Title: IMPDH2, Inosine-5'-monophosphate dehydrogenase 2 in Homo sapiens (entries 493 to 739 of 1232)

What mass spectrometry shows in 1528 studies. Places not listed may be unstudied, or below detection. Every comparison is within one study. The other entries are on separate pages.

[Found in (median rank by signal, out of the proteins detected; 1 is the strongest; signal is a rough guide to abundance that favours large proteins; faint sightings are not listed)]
• ReN-derived astrocytes | no. 400 of 2300 (1 study)
• HaCaT cells | no. 420 of 2500 (9 studies, middle half 360 to 560)
• ovarian tumor | no. 720 of 7300 (3 studies, 720 to 860)
• bone marrow stromal cells | no. 450 of 2800 (2 studies)
• head and neck squamous cell carcinoma tumor | no. 810 of 9200 (1 study)
• endometrium | no. 540 of 4000 (1 study)
• exocrine pancreas | no. 650 of 5800 (2 studies, 560 to 740)
• pelvis bone marrow | no. 630 of 5500 (1 study)
• T24 cells | no. 470 of 3000 (3 studies, 200 to 940)
• AML blasts | no. 650 of 5800 (2 studies, 600 to 710)
• stem cell-derived islets | no. 590 of 4700 (1 study)
• pancreatic stellate cells | no. 440 of 2600 (2 studies, 190 to 690)
• skull bone marrow | no. 570 of 4300 (1 study)
• Huh7 cells (Homo sapiens with Zika virus) | no. 370 of 1800 (1 study)
• articular chondrocytes | no. 750 of 7200 (1 study)
• naive T cells | no. 650 of 5400 (1 study)
• neuroblastoma cells | no. 460 of 2700 (2 studies, 300 to 620)
• memory T cells | no. 660 of 5500 (1 study)
• 451Lu cells | no. 560 of 4000 (1 study)
• UMRC-2 cells | no. 440 of 2400 (1 study)
• BE(2)-C cells | no. 660 of 5400 (2 studies, 410 to 910)
• double-positive cells | no. 680 of 5800 (1 study)
• SK-MEL-239 cells | no. 620 of 4700 (1 study)
• ES-2 cells | no. 630 of 4800 (1 study)
• NCI-H292 cells | no. 410 of 2000 (1 study)
• THP-1 macrophages | no. 570 of 4000 (10 studies, middle half 390 to 710)
• coronary artery endothelial cells | no. 570 of 3900 (4 studies, 110 to 720)
• lens | no. 270 of 880 (2 studies, 220 to 320)
• keratinocytes | no. 590 of 4100 (6 studies, 240 to 640)
• hepatic stellate cells | no. 740 of 6400 (1 study)
• neutrophils | no. 510 of 3100 (4 studies, 460 to 890)
• microglia | no. 780 of 7200 (1 study)
• monocytes (Homo sapiens with Zika virus) | no. 490 of 2800 (1 study)
• peripheral blood AML blasts | no. 690 of 5500 (1 study)
• renal proximal tubular epithelial cells (Homo sapiens with BK polyomavirus) | no. 810 of 7500 (1 study)
• JHOC-5 cells | no. 770 of 6900 (2 studies, 280 to 1300)
• HFF-1 cells (Homo sapiens with Monkeypox virus) | no. 520 of 3000 (1 study)
• hepatic progenitor cells | no. 540 of 3400 (1 study)
• K029A cells | no. 760 of 6600 (1 study)
• podocytes | no. 490 of 2700 (2 studies, 380 to 600)
• HFFF2 cells (Homo sapiens with Human betaherpesvirus 5) | no. 780 of 6800 (1 study)
• BT12 cells | no. 460 of 2400 (1 study)
• prostate cancer organoids | no. 800 of 7100 (1 study)
• renal proximal tubular epithelial cells | no. 820 of 7500 (1 study)
• skull | no. 620 of 4200 (2 studies, 490 to 750)
• HK-2 cells | no. 650 of 4600 (2 studies, 590 to 710)
• glioma stem cells | no. 800 of 7000 (3 studies, 540 to 880)
• jejunal enteroids | no. 790 of 6700 (1 study)
• CD4+CCR6+ T cells | no. 680 of 5000 (1 study)
• ABC-1 cells | no. 560 of 3300 (1 study)
• esophageal epithelium | no. 480 of 2500 (1 study)
• thymus | no. 530 of 3100 (1 study)
• gastric tumor tissue immune cells | no. 390 of 1600 (1 study)
• OKF6/TERT1 cells | no. 630 of 4100 (1 study)
• H1944 cells | no. 500 of 2700 (1 study)
• metastatic pancreatic ductal adenocarcinoma tumor | no. 820 of 7000 (1 study)
• medulloblastoma | no. 860 of 7700 (2 studies, 560 to 1200)
• WaGa cells (Homo sapiens with Merkel cell polyomavirus) | no. 630 of 4200 (1 study)
• myospheres | no. 490 of 2500 (1 study)
• H292 cells | no. 400 of 1700 (1 study)
• aortic endothelial cells | no. 770 of 6100 (2 studies, 500 to 1000)
• neurons | no. 750 of 5800 (1 study)
• pancreatic β-like cell spheroids | no. 480 of 2400 (1 study)
• tumor | no. 780 of 6200 (1 study)
• MEG-01 cells | no. 850 of 7300 (2 studies, 480 to 1200)
• iPSC-derived neural cells | no. 900 of 8300 (1 study)
• HFFF-TERT fibroblasts (Homo sapiens with Human betaherpesvirus 5) | no. 840 of 7000 (2 studies)
• mature monocyte-derived dendritic cells (Homo sapiens with human herpesvirus 1) | no. 620 of 3800 (1 study)
• iPSC-derived cortical neurons | no. 750 of 5500 (2 studies, 720 to 780)
• intrahepatic cholangiocarcinoma cell lines | no. 520 of 2700 (1 study)
• SNU-475 cells | no. 320 of 1000 (1 study)
• dermal fibroblasts | no. 780 of 5700 (8 studies, middle half 660 to 840)
• HCT-15 cells | no. 790 of 5900 (2 studies, 430 to 1200)
• mature monocyte-derived dendritic cells (Homo sapiens with human herpesvirus 2) | no. 640 of 3800 (1 study)
• diffuse intrinsic pontine glioma cells | no. 530 of 2600 (1 study)
• SNU-387 cells | no. 830 of 6300 (2 studies, 530 to 1100)
• bone marrow mesenchymal stromal cells | no. 730 of 4800 (2 studies, 720 to 750)
• coronary artery smooth muscle cells | no. 630 of 3600 (2 studies, 580 to 690)
• valve interstitial cells | no. 920 of 7600 (1 study)
• cartilage chondrocytes | no. 590 of 3100 (1 study)
• iPSC-derived retinal pigment epithelium | no. 920 of 7600 (1 study)
• OVCAR-3 cells | no. 920 of 7300 (3 studies, 350 to 1200)
• mammary xenograft tumor (Homo sapiens with Mus musculus) | no. 970 of 8100 (1 study)
• synovial membrane | no. 910 of 7000 (1 study)
• TIG-3 cells | no. 900 of 6700 (1 study)
• adrenal medulla | no. 550 of 2400 (1 study)
• umbilical cord blood | no. 520 of 2200 (1 study)
• prostate cancer cells | no. 760 of 4500 (4 studies, 260 to 940)
• RH36 cells | no. 730 of 4300 (1 study)
• monocytes | no. 600 of 2900 (4 studies, 420 to 710)
• melanoma | no. 960 of 7300 (3 studies, 180 to 1000)
• neuroepithelial stem cells | no. 650 of 3200 (1 study)
• breast tumor | no. 690 of 3700 (8 studies, middle half 640 to 790)
• PNT1A cells | no. 840 of 5300 (1 study)
• SiHa cells | no. 440 of 1400 (1 study)
• IMR-90 cells | no. 1000 of 7500 (1 study)
• astrocytes (Homo sapiens with Severe acute respiratory syndrome coronavirus 2) | no. 870 of 5600 (1 study)
• IMR-32 cells | no. 660 of 3200 (1 study)
• cardiac fibroblasts | no. 670 of 3200 (2 studies, 500 to 840)
• MDA-MB-436 cells | no. 480 of 1600 (1 study)
• pancreas | no. 710 of 3600 (6 studies, 250 to 1300)
• HFF-1 cells (Homo sapiens with Human betaherpesvirus 5) | no. 860 of 5100 (1 study)
• monocyte-derived mature dendritic cells (Homo sapiens with Human alphaherpesvirus 1) | no. 750 of 3900 (1 study)
• granulosa cells | no. 770 of 4000 (4 studies, 600 to 1200)
• retinal pigment epithelium | no. 1000 of 7100 (1 study)
• pancreatic islets | no. 840 of 4700 (3 studies, 760 to 1100)
• patient-derived tumoroids | no. 1000 of 6600 (1 study)
• stratum corneum | no. 730 of 3500 (1 study)
• BT-20 cells | no. 960 of 6000 (2 studies)
• brown adipocytes | no. 680 of 3100 (1 study)
• organotypic epidermis | no. 1000 of 6700 (1 study)
• pancreatic neuroendocrine neoplasm | no. 1000 of 7000 (1 study)
• endometrial stromal cells | no. 440 of 1300 (1 study)
• induced hepatocytes | no. 950 of 5900 (1 study)
• colorectal tumor | no. 790 of 4000 (5 studies, 570 to 1700)
• testicular peritubular cells | no. 630 of 2600 (2 studies, 610 to 640)
• 3D bone model | no. 720 of 3300 (1 study)
• CD8+ T cells | no. 610 of 2400 (4 studies, 240 to 1000)
• CD3+ T cells | no. 700 of 3100 (1 study)
• MDA-MB-415 cells | no. 800 of 4000 (1 study)
• HepaRG cells | no. 600 of 2200 (3 studies, 460 to 800)
• kidney tubules | no. 890 of 5000 (1 study)
• placental villi (Homo sapiens with Zika virus) | no. 720 of 3200 (1 study)
• cortical plate | no. 650 of 2600 (1 study)
• NB1 cells | no. 1200 of 8300 (2 studies, 440 to 1900)
• carotid atherosclerotic plaque | no. 710 of 3000 (2 studies, 510 to 900)
• iPSC-derived midbrain dopaminergic neurons | no. 1100 of 6800 (2 studies, 850 to 1300)
• OVSAHO cells | no. 920 of 5000 (1 study)
• medulloblastoma tumor | no. 1200 of 8300 (1 study)
• mature monocyte-derived dendritic cells | no. 800 of 3800 (1 study)
• PeTa cells | no. 790 of 3700 (1 study)
• HSC-6 cells | no. 740 of 3200 (1 study)
• SK-OV-3 cells | no. 770 of 3400 (6 studies, 340 to 2200)
• lung tumor | no. 900 of 4700 (5 studies, 580 to 1900)
• RMG-1 cells | no. 660 of 2500 (1 study)
• ventricular zone | no. 670 of 2600 (1 study)
• gastric tumor stroma | no. 520 of 1500 (1 study)
• patient-derived glioblastoma cells | no. 850 of 4100 (1 study)
• monocyte-derived mature dendritic cells (Homo sapiens with Human alphaherpesvirus 2) | no. 830 of 3900 (1 study)
• liver microtissues | no. 480 of 1300 (1 study)
• monocyte-derived mature dendritic cells | no. 840 of 3900 (1 study)
• pancreatic ductal adenocarcinoma xenograft (Homo sapiens with Mus musculus) | no. 710 of 2800 (1 study)
• skeletal muscle organoids | no. 410 of 920 (1 study)
• astrocytes (Homo sapiens with Human immunodeficiency virus 1 with Severe acute respiratory syndrome coronavirus 2) | no. 1000 of 5600 (1 study)
• liver metastasis | no. 1100 of 7000 (1 study)
• WI-38 cells | no. 690 of 2500 (1 study)
• Huh7 cells (Homo sapiens with Dengue virus) | no. 580 of 1800 (1 study)
• adipose-derived stem cells | no. 760 of 3100 (1 study)
• primary hepatocytes | no. 960 of 4900 (3 studies, 620 to 1100)
• hepatocyte-like cells | no. 790 of 3300 (1 study)
• colon submucosa/wall | no. 760 of 3000 (1 study)
• BJ fibroblasts | no. 690 of 2500 (1 study)
• RT-112 cells | no. 700 of 2600 (2 studies, 300 to 1100)
• pancreatic tumor | no. 990 of 5100 (4 studies, 780 to 1200)
• testis | no. 1100 of 5700 (1 study)
• monocyte-derived macrophages | no. 880 of 3900 (10 studies, middle half 740 to 1200)
• epidermis | no. 650 of 2100 (4 studies, 390 to 780)
• fibroblasts (Homo sapiens with Human betaherpesvirus 5) | no. 1200 of 6900 (1 study)
• iPSC-derived microglia | no. 980 of 4800 (4 studies, 630 to 1700)
• lateral ganglionic eminence | no. 400 of 770 (1 study)
• heart left ventricle | no. 1100 of 5500 (3 studies, 830 to 1900)
• craniopharyngioma | no. 880 of 3600 (1 study)
• conventional CD4+ T cells | no. 800 of 3000 (1 study)
• endometrial organoids | no. 480 of 1100 (1 study)
• liver spheroids | no. 900 of 3700 (2 studies, 860 to 940)
• oral squamous cell carcinoma | no. 1000 of 4600 (1 study)
• esophagus | no. 780 of 2800 (6 studies, 470 to 1000)
• IGROV1 cells | no. 1100 of 5200 (1 study)
• RERF-LC-KJ cells | no. 850 of 3300 (1 study)
• maternal-fetal contact region | no. 520 of 1200 (1 study)
• placental villi | no. 860 of 3200 (1 study)
• thyroid gland | no. 970 of 4100 (2 studies, 820 to 1100)
• Tig120 fibroblasts | no. 890 of 3500 (1 study)
• placenta barrier model | no. 1300 of 7000 (1 study)
• monocyte-derived dendritic cells | no. 700 of 2100 (1 study)
• kidney organoids | no. 940 of 3800 (2 studies, 910 to 980)
• medial ganglionic eminence | no. 420 of 760 (1 study)
• ascending colon | no. 730 of 2300 (1 study)
• colon | no. 1000 of 4300 (8 studies, middle half 670 to 1300)
• iPSC-derived cardiomyocytes | no. 880 of 3300 (7 studies, 310 to 1600)
• teratoma | no. 900 of 3400 (1 study)
• pancreatic tumor epithelium | no. 870 of 3200 (1 study)
• nasal epithelium ALI culture (Homo sapiens with Severe acute respiratory syndrome coronavirus 2) | no. 1000 of 4300 (1 study)
• gingival crevicular fluid (Homo sapiens with microbial community) | no. 760 of 2500 (1 study)
• cortical neurons | no. 720 of 2200 (1 study)
• regulatory T cells | no. 860 of 3100 (1 study)
• iPSC-derived macrophages | no. 1000 of 4500 (4 studies, 590 to 1600)
• cardiac organoids | no. 1100 of 5200 (2 studies, 830 to 1400)
• colon mucosa | no. 960 of 3700 (4 studies, 830 to 1000)
• myotubes | no. 790 of 2500 (3 studies, 200 to 1300)
• skin | no. 850 of 2900 (11 studies, middle half 610 to 940)
• HGEK-16 gingival keratinocytes (Homo sapiens with Aggregatibacter aphrophilus) | no. 910 of 3300 (1 study)
• colorectal adenoma | no. 1100 of 5200 (2 studies, 870 to 1400)
• HGEK-16 gingival keratinocytes (Homo sapiens with Aggregatibacter actinomycetemcomitans) | no. 920 of 3300 (1 study)
• nasal epithelium ALI culture | no. 1100 of 4300 (1 study)
• left atrium | no. 1200 of 5300 (1 study)
• gastric tumor tissue | no. 620 of 1500 (1 study)
• right atrium | no. 1200 of 5200 (2 studies, 1100 to 1200)
• meninges | no. 910 of 3100 (1 study)
• adipocytes | no. 1000 of 3700 (2 studies, 320 to 1700)
• cytotrophoblast progenitor cells | no. 880 of 2900 (1 study)
• lung adenocarcinoma cells | no. 1400 of 7100 (2 studies, 260 to 2500)
• KURAMOCHI cells | no. 1200 of 5100 (1 study)
• skeletal muscle fibers | no. 770 of 2200 (7 studies, 550 to 1300)
• carotid artery | no. 770 of 2200 (1 study)
• breast | no. 790 of 2300 (4 studies, 690 to 1200)
• HFF cells infected with parasites (Toxoplasma gondii with Homo sapiens) | no. 1100 of 4000 (1 study)
• HBLAK cells | no. 820 of 2400 (1 study)
• prostate | no. 850 of 2500 (3 studies, 650 to 1300)
• HLE-B3 cells | no. 1100 of 4600 (1 study)
• sputum | no. 800 of 2200 (2 studies, 570 to 1000)
• differentiated neurons | no. 970 of 3200 (1 study)
• OV231 cells | no. 1400 of 7200 (1 study)
• lung | no. 1100 of 4000 (8 studies, middle half 850 to 1400)
• vertebral bone marrow | no. 480 of 760 (1 study)
• dorsal subventricular zone | no. 480 of 770 (1 study)
• nasal mucosa | no. 1100 of 4000 (1 study)
• LGG275 astrocytoma cells | no. 1300 of 5300 (1 study)
• brain organoids (Homo sapiens with Oropouche virus) | no. 1300 of 5200 (1 study)
• Merkel cell carcinoma xenograft tumor (Homo sapiens with Mus musculus) | no. 1800 of 11000 (1 study)
• PEO1 cells | no. 1400 of 6300 (1 study)
• amniotic fluid cells | no. 920 of 2700 (1 study)
• HGEK-16 gingival keratinocytes | no. 990 of 3100 (1 study)
• pancreatic tumor stroma | no. 780 of 1900 (1 study)
• intestine | no. 910 of 2600 (1 study)
• CHP-212 cells | no. 780 of 1900 (1 study)
• glioblastoma tumor | no. 1000 of 3100 (1 study)
• hCMEC/D3 cells | no. 1300 of 5500 (2 studies, 560 to 2100)
• MDA-MB-435 cells | no. 820 of 2000 (1 study)
• pleura | no. 1400 of 5500 (1 study)
• tonsil | no. 1100 of 3600 (2 studies, 860 to 1300)
• liver | no. 1300 of 4700 (19 studies, middle half 1100 to 1500)
• adrenal gland | no. 1500 of 6300 (3 studies, 1400 to 2000)
• Hs68 cells | no. 630 of 1200 (1 study)
• melanoma tumor | no. 970 of 2700 (1 study)
• HGEK-16 gingival keratinocytes (Homo sapiens with Aggregatibacter aphrophilus with Aggregatibacter actinomycetemcomitans) | no. 1100 of 3300 (1 study)
• type 2 skeletal muscle fibers | no. 820 of 1900 (1 study)
• proximal tubular epithelial cells | no. 1500 of 6400 (1 study)
• exocrine pancreas parenchyma | no. 940 of 2500 (1 study)
• pancreatic stroma | no. 1400 of 5300 (1 study)
• C3A cells | no. 1100 of 3400 (1 study)
• epidermal keratinocytes | no. 1100 of 3400 (2 studies, 790 to 1500)
• tear fluid | no. 1100 of 3000 (5 studies, 720 to 1600)
• cardiac microtissue | no. 1100 of 3300 (1 study)
• high-grade glioma | no. 1100 of 3500 (2 studies, 1000 to 1300)
• prostate tumor xenograft | no. 760 of 1500 (1 study)
• skeletal muscle myotubes | no. 1200 of 3400 (2 studies, 1000 to 1300)